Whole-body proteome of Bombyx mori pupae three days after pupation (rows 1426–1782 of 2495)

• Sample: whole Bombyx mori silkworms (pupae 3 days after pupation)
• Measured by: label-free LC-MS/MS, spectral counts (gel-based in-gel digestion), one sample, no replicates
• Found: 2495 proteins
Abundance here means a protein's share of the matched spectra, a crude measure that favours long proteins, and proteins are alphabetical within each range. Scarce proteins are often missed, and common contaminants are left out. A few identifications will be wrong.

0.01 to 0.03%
F-ATPase delta subunit (100101165); Proteasome beta subunit (100101166); Sm protein F (100101178); Cytochrome b-c1 complex subunit Rieske, mitochondrial (100134921); RRM domain-containing protein (100146101); Carboxylic ester hydrolase (100174825); Globin domain-containing protein (100216496); Serpin-14 (100272178); Serpin-31 (100272195); Isocitrate dehydrogenase (100329146); C-type lectin domain-containing protein (100329158); N-acetyl-D-glucosamine kinase (100533207); protein-tyrosine-phosphatase (100579140); Tyrosine-protein kinase (100862655); UBC core domain-containing protein (100862752); Gamma-glutamyl transpeptidase (100862776); Uncharacterized protein (100862793); Ribosome maturation protein SBDS (101735480).
Glycylpeptide N-tetradecanoyltransferase (101735807); Luciferin 4-monooxygenase (101735849); mannose-1-phosphate guanylyltransferase (101736019); Branched-chain-amino-acid aminotransferase (101736408); SHSP domain-containing protein (101736652); Synaptobrevin homolog YKT6 (101736850); Aminopeptidase N-13 (101736877); Prostaglandin reductase 1 (101737085); Uncharacterized protein (101737137); Prostaglandin reductase 1 (101737376); EF-hand domain-containing protein (101737486); Protein AAR2 homolog (101737610); Microvitellogenin-like (101737937); Uncharacterized protein (101737963); Mitochondrial fission 1 protein (101738081); Bacterial surface antigen (D15) domain-containing protein (101738224); DNA helicase (101738312); DnaJ-19 (101738661).
SH3 domain-binding glutamic acid-rich protein homolog (101738976); Sedoheptulokinase (101739194); mannose-6-phosphate isomerase (101739279); RRM domain-containing protein (101739548); MOB kinase activator-like 1 (101739784); NADH:ubiquinone oxidoreductase intermediate-associated protein 30 domain-containing protein (101739791); Twinfilin (101740059); Acireductone dioxygenase (101740178); PDZ GRASP-type domain-containing protein (101740181); Ubiquitin carboxyl-terminal hydrolase MINDY (101740373); Osiris 9 (101740726); Carboxylic ester hydrolase (101740845); Cullin-5 (101741088); Prefoldin subunit 1 (101741311); SHSP domain-containing protein (101741436); Protein SEC13 homolog (101741617); methenyltetrahydrofolate cyclohydrolase (101741628); Barrier-to-autointegration factor-like protein (101742097).
Protein SGT1 homolog (101742272); Congested-like trachea protein (101742633); very-long-chain enoyl-CoA reductase (101742899); Electron transfer flavoprotein-ubiquinone oxidoreductase (101743256); Uncharacterized protein (101743598); PI-PLC X domain-containing protein 1 (101743953); MYND-type domain-containing protein (101744038); Uncharacterized protein (101744296); Fibronectin type-III domain-containing protein (101744329); GBP (101744356); Probable methylcrotonoyl-CoA carboxylase beta chain, mitochondrial (101744540); Phosphoserine phosphatase (101744557); Mesencephalic astrocyte-derived neurotrophic factor homolog (101744776); dipeptidase E (101745104); Carboxypeptidase B (101745363); GB1/RHD3-type G domain-containing protein (101745423); Cysteine and histidine-rich domain-containing protein (101745486); Sulfatase N-terminal domain-containing protein (101745680).
LDLR chaperone boca (101745690); TLC domain-containing protein (101745731); RNA helicase (101746103); Uncharacterized protein (101746245); Uncharacterized protein (101746276); Salivary secreted peptide (101746461); ATP-binding cassette sub-family F member 1 (101746856); ribose-5-phosphate isomerase (110384695); LCP18 (692371); Tubulin alpha chain (692430); Nucleolysin TIAR protein (692439); Acyl-CoA binding protein (692575); Chemosensory protein 4 (692606); Chemosensory protein 8 (692620); Uricase (692784); Ubiquitin-conjugating enzyme E2-18 kDa (692788); 6-pyruvoyl tetrahydrobiopterin synthase (692791); Endothelial-monocyte activating polypeptide II (692809).
EF-hand domain-containing protein (692927); coproporphyrinogen oxidase (692932); Glutathione S-transferase 6 (692941); Homocysteine S-methyltransferase (692944); Kazal-type proteinase inhibitor (692945); Nucleoplasmin isoform 2 (692956); DnaJ homolog subfamily A member 1 (692990); Yellow-fb (693002); Eukaryotic translation initiation factor 2 subunit 1 (693063); Pyridoxal phosphate homeostasis protein (693086); Protein DDI1 homolog 2 (693096); isopentenyl-diphosphate Delta-isomerase (693105); 6-phosphogluconolactonase (6PGL); Cleavage and polyadenylation specificity factor subunit 5 (732888); eIF-4F 25 kDa subunit (732913); RNA helicase (732932); ATP synthase subunit g (732934); Histone H3 (732935).
1110059p08rik-like protein (732946); 3-hydroxyacyl-CoA dehydrogenase type-2 (732961); V-type proton ATPase subunit F (732987); Prefoldin subunit 3 (732997); Proteasome subunit beta (732999); C14orf124 protein (733038); ALY (733049); Protein transport protein Sec61 subunit beta (733070); Eukaryotic translation initiation factor 4H (733087); S-phase kinase-associated protein (733106); Transmembrane emp24 protein transport domain containing 9 (733126); RRM domain-containing protein (733137); Translocon-associated protein subunit alpha (778461); SCP domain-containing protein (778478); Troponin C type IIIa-like protein (778498); Peptidase M14 domain-containing protein (778503); Uncharacterized protein (778510); Signal recognition particle receptor alpha subunit (778512).
Cytochrome c oxidase subunit 4 (780848); Tryptophan--tRNA ligase, cytoplasmic (A0A8R1WEP8); PSP proline-rich domain-containing protein (A0A8R1WFC0); Transketolase-like pyrimidine-binding domain-containing protein (A0A8R1WFF6); Protein halfway (A0A8R1WFI7); 3'(2'),5'-bisphosphate nucleotidase 1 (A0A8R1WFR6); NAD(P)H-hydrate epimerase (A0A8R1WFV6); Uncharacterized protein (A0A8R1WG88); RRM domain-containing protein (A0A8R1WGM9); D-2-hydroxyglutarate dehydrogenase, mitochondrial (A0A8R1WH46); Lipase domain-containing protein (A0A8R1WH84); Mannosyltransferase (A0A8R1WHX9); Tumor susceptibility gene 101 protein (A0A8R1WI02); (3R)-3-hydroxyacyl-CoA dehydrogenase (A0A8R1WIH7); Dihydroorotate dehydrogenase (quinone), mitochondrial (A0A8R1WII1); MHD domain-containing protein (A0A8R1WIT7); Myogenesis-regulating glycosidase-like (A0A8R1WIV0); Serine protease gd N-terminal domain-containing protein (A0A8R1WJ41).
GB1/RHD3-type G domain-containing protein (A0A8R1WJ99); Gamma-interferon-inducible lysosomal thiol reductase (A0A8R1WJK2); peptidylprolyl isomerase (A0A8R1WK12); EF-hand domain-containing protein (A0A8R1WK95); Protein THEM6 (A0A8R1WKQ2); Connectin (A0A8R1WKU4); Ubiquitin-conjugating enzyme E2 G2 (A0A8R1WL70); Steroid dehydrogenase (A0A8R1WLH1); Dymeclin (A0A8R1WLK8); GH18 domain-containing protein (A0A8R1WLL9); Fatty acyl-CoA reductase (A0A8R1WMQ3); EF-hand domain-containing protein (A0A8R1WMR1); Uncharacterized protein (A0A8R1WMS6); Peptidase S1 domain-containing protein (A0A8R1WN52); CSD domain-containing protein (A0A8R1WNZ1); Apyrase (A0A8R1WP37); Protein unc-13 homolog 4B (A0A8R1WP91); Upstream activation factor subunit spp27 (A0A8R1WPH4).
RNA transcription, translation and transport factor protein (A0A8R1WPY2); 4-nitrophenylphosphatase (A0A8R1WQR9); Ras-related protein Rac1 (A0A8R1WRD4); GOLD domain-containing protein (A0A8R2AEY6); GILT-like protein 1 (A0A8R2AFX7); NTF2-related export protein (A0A8R2AG28); U1 small nuclear ribonucleoprotein 70 kDa (A0A8R2AGJ1); Ras-like GTP-binding protein RhoL (A0A8R2AHH7); H/ACA ribonucleoprotein complex subunit 3 (A0A8R2AI40); Lysosomal Pro-X carboxypeptidase (A0A8R2AID8); Charged multivesicular body protein 2a (A0A8R2AIF4); Uncharacterized protein (A0A8R2AII8); Chitin-binding type-2 domain-containing protein (A0A8R2AIY3); C-type lectin domain-containing protein (A0A8R2AJ94); PPM-type phosphatase domain-containing protein (A0A8R2AJI2); Uncharacterized protein (A0A8R2AJP3); EF-hand domain-containing protein (A0A8R2AKB0); Carboxypeptidase (A0A8R2AKE9).
K Homology domain-containing protein (A0A8R2AL38); Krueppel homolog 2 (A0A8R2AL93); Uroporphyrinogen decarboxylase (A0A8R2ALX9); Ubiquitin-conjugating enzyme E2 H (A0A8R2AMB8); Fibronectin type-III domain-containing protein (A0A8R2AMD7); Ras-related protein Rab-14 (A0A8R2AMG7); U6 snRNA-associated Sm-like protein LSm2 (A0A8R2AMP9); Uncharacterized protein (A0A8R2AN47); Dihydrolipoamide acetyltransferase component of pyruvate dehydrogenase complex (A0A8R2AN54); Uncharacterized protein (A0A8R2AN70); Ribulose-phosphate 3-epimerase (A0A8R2ANP5); Striatin N-terminal domain-containing protein (A0A8R2AP50); Chitin-binding type-2 domain-containing protein (A0A8R2APF1); Cytochrome b5 (A0A8R2API1); Acyl-coenzyme A oxidase (A0A8R2APJ3); Zinc finger protein on ecdysone puffs (A0A8R2APL5); Uncharacterized protein (A0A8R2AQE6); 2-oxoisovalerate dehydrogenase subunit alpha (A0A8R2AQW8).
Serine/threonine-protein phosphatase PGAM5, mitochondrial (A0A8R2AQZ6); Uncharacterized protein (A0A8R2AR03); 10 kDa heat shock protein, mitochondrial (A0A8R2ARM1); Ribokinase (A0A8R2ARM2); Splicing factor 3B subunit 3 (A0A8R2ARV7); CN hydrolase domain-containing protein (A0A8R2AS38); Malectin domain-containing protein (A0A8R2AT72); Contactin (A0A8R2ATQ5); Sulfide:quinone oxidoreductase, mitochondrial (A0A8R2AUN6); UBX domain-containing protein 1 (A0A8R2AV76); Polypeptide N-acetylgalactosaminyltransferase (A0A8R2AWR7); Uncharacterized protein (A0A8R2C4T9); 5'-3' exoribonuclease (A0A8R2C5U4); E3 ubiquitin-protein ligase (A0A8R2C6C5); UDP-glucuronosyltransferase (A0A8R2C8H1); Neurexin-4 (A0A8R2C8H8); G protein-coupled receptor kinase (A0A8R2C9B7); PID domain-containing protein (A0A8R2C9H4).
Microvitellogenin-like (A0A8R2C9P5); Uncharacterized protein (A0A8R2C9Z5); Alpha-galactosidase (A0A8R2CA46); Protein sel-1 homolog 1 (A0A8R2CA81); small monomeric GTPase (A0A8R2CAH5); ER membrane protein complex subunit 1 (A0A8R2DKQ9); Peptidase S1 domain-containing protein (A0A8R2DL68); Cullin family profile domain-containing protein (A0A8R2DL84); Uncharacterized protein (A0A8R2DL90); Uncharacterized protein (A0A8R2DLR1); RNA-binding protein spenito (A0A8R2DN63); NADH dehydrogenase [ubiquinone] flavoprotein 1, mitochondrial (A0A8R2DNF3); EndoU domain-containing protein (A0A8R2DNY0); LIM zinc-binding domain-containing protein (A0A8R2DQJ8); Sushi, von Willebrand factor type A, EGF and pentraxin domain-containing protein 1 (A0A8R2G8I0); Carboxylic ester hydrolase (A0A8R2G9M4); Glutaminyl-peptide cyclotransferase (A0A8R2GA92); 4-coumarate--CoA ligase 1-like (A0A8R2GAB0).
Solute carrier organic anion transporter family member (A0A8R2GAM8); SWI/SNF complex subunit SMARCC2 (A0A8R2GAP4); Uncharacterized protein (A0A8R2GC85); Peptidase M14 domain-containing protein (A0A8R2GCB3); Protein N-terminal asparagine amidohydrolase (A0A8R2GD00); C3H1-type domain-containing protein (A0A8R2GD23); Pur-alpha (A0A8R2HPN6); Thrombospondin-like N-terminal domain-containing protein (A0A8R2HPR0); Pyridoxal-dependent decarboxylase domain-containing protein 1 (A0A8R2HQ50); Kazal-like domain-containing protein (A0A8R2HQJ6); Dipeptidase (A0A8R2HQQ5); Peptidase S1 domain-containing protein (A0A8R2HQR2); GB1/RHD3-type G domain-containing protein (A0A8R2HST4); Hepatocyte growth factor-regulated tyrosine kinase substrate (A0A8R2HTY3); Ubiquitin carboxyl-terminal hydrolase (A0A8R2LTF5); Reticulocalbin-3 (A0A8R2LU86); DNA/pantothenate metabolism flavoprotein C-terminal domain-containing protein (A0A8R2LW38); Protein detached (A0A8R2LW53).
Mucin-5AC (A0A8R2LWK7); Saccharopine dehydrogenase NADP binding domain-containing protein (A0A8R2LX90); Probable Ufm1-specific protease 2 (A0A8R2LZN5); Methyltransferase domain-containing protein (A0A8R2LZU0); TIP41-like protein (A0A8R2M0A0); Aldehyde dehydrogenase domain-containing protein (A0A8R2M0F4); Drebrin-like protein (A0A8R2M0I3); Serine protease snake-like (A0A8R2M0M8); Enoyl-CoA delta isomerase 1, mitochondrial (A0A8R2M0Q1); Protein kinase C and casein kinase substrate in neurons protein 1 (A0A8R2M0T2); Uncharacterized protein (A0A8R2M196); Nardilysin (A0A8R2M1I9); Bromodomain-containing protein 3 (A0A8R2M223); Nicastrin (A0A8R2M258); UBX domain-containing protein (A0A8R2M3G4); Myrosinase 1-like (A0A8R2M427); Vacuolar protein sorting-associated protein 28 homolog (A0A8R2M4U0); CD109 antigen (A0A8R2M5Y3).
Ubiquitin-fold modifier-conjugating enzyme 1 (A0A8R2M5Z3); Serine/threonine-protein phosphatase 6 regulatory subunit 3 (A0A8R2M7N5); Phosphatidic acid phosphatase type 2/haloperoxidase domain-containing protein (A0A8R2M9F3); Solute carrier family 12 member 6 (A0A8R2QRP6); Ras-related protein Rab-21 (A0A8R2QRZ2); Uncharacterized protein (A0A8R2QSA1); Chorion peroxidase (A0A8R2QSE3); Myosin-IA (A0A8R2QT44); Lysosome-associated membrane glycoprotein 5 (A0A8R2QUK7); Signal transducing adapter molecule 1 (A0A8R2QUP1); Proteasomal ubiquitin receptor ADRM1 homolog (A0A8R2QV53); Myosin-IB (A0A8R2QVR5); DNA-directed RNA polymerase subunit beta (A0A8R2QWL7); RING-type E3 ubiquitin transferase (A0A8R2QWT5); 5'-nucleotidase (A0A8R2R0U3); ADP-dependent glucokinase (A0A8R2R125); Protein transport protein Sec24A (A0A8R2R1M4); ATP-binding cassette sub-family D member 3 (A0A8R2R2F6).
Chitin-binding type-2 domain-containing protein (A0A8R2R2P2); Cytochrome b5 heme-binding domain-containing protein (A0A8R2R2Y2); Bifunctional lysine-specific demethylase and histidyl-hydroxylase (A0A8R2R2Y9); Uncharacterized protein (A0A8R2R4S7); Epidermal growth factor receptor substrate 15-like 1 (A0A8R2R5Y4); Major facilitator superfamily (MFS) profile domain-containing protein (A0A8R2R6Z7); AP-3 complex subunit beta (A0A8R2R759); Uncharacterized protein (A0A8R2R7P3); SSD domain-containing protein (A0A8R2R8Q2); EGF-like domain-containing protein (A0A8R2R9B0); Serine protease K12H4.7 (A0A8R2R9G7); RNA-binding protein 25 (A0A8R2RAE7); RNA helicase (A0A8R2RAI6); Guanine nucleotide-binding protein G(s) subunit alpha (A4UIH0); Carboxylic ester hydrolase (A9LS22); Cytochrome c oxidase subunit (A9XIJ9); Nicotinic acetylcholine receptor subunit alpha 9 (achra9); Fibrillin-like protein (AD10).
GTP:AMP phosphotransferase, mitochondrial (Adk3); Membrane-bound alkaline phosphatase (Alp-m); Ubiquitin-like modifier-activating enzyme 5 (B9VJ80); Glycine rich protein (BmGRP1); Putative cuticle protein (BmorCPH7); Putative cuticle protein (BmorCPR101); Putative cuticle protein (BmorCPR63); Putative cuticle protein (BmorCPR70); Putative cuticle protein (BmorCPR83); NAD-dependent deacetylase sirtuin 2 homolog (BmSirt2); E2 ubiquitin-conjugating enzyme (BmubcD4); Cuticle protein (bmwcp8); Ras oncogene (Bras2); calcium/calmodulin-dependent protein kinase (CaMKII); Wing disc-specific protein (CB10); Cytochrome c oxidase subunit 2 (COII); Nonclathrin coat protein gamma2-COP (copg2); unspecific monooxygenase (CYP332A1).
Cytochrome P450 (CYP4L6); Mitochondrial cytochrome c (cytc); Ecdysteroid-phosphate phosphatase (EPP); Protein farnesyltransferase/geranylgeranyltransferase type-1 subunit alpha (FNTA); Farnesyl pyrophosphate synthase (FPPS1_Bm); Lasp (G8GE18); Glutamate--cysteine ligase (GLC); Unclassified glutathione S-transferase (gstu); Histone H2A (h2a.z); Hydroxymethylglutaryl-CoA synthase (HMG-S_Bm); Innexin (inx); MD-2-related lipid-recognition protein 2 (ML-2); Mitochondrial carrier homolog (mtch); Fibrohexamerin (P25); Proliferating cell nuclear antigen (PCNA); GDP-fucose protein O-fucosyltransferase 1 (pofut1); Splicing factor U2AF subunit (Q1HPI9); Arginine/serine-rich splicing factor 7 (Q1HPK8).
Eukaryotic translation initiation factor 3 subunit K (Q1HPS4); Cytochrome c1, heme protein, mitochondrial (Q1HQ62); Tetraspanin (Q2F647); Eukaryotic translation initiation factor 3 subunit H (Q9GV27); 60S ribosomal protein L27 (RpL27); 60S ribosomal protein L29 (RpL29); Large ribosomal subunit protein eL34 (RpL34); Large ribosomal subunit protein P2 (RpP2); 40S ribosomal protein S26 (RpS26); Scavenger receptor class B member 1 (SCRB8); Sorbitol dehydrogenase (SDH); Sericin 2 (Ser2); Splicing factor arginine/serine-rich 6 (SFRS6); Ubiquitin-ribosomal protein eS31 fusion protein (UBI2); UDP-glucuronosyltransferase (UGT46A1).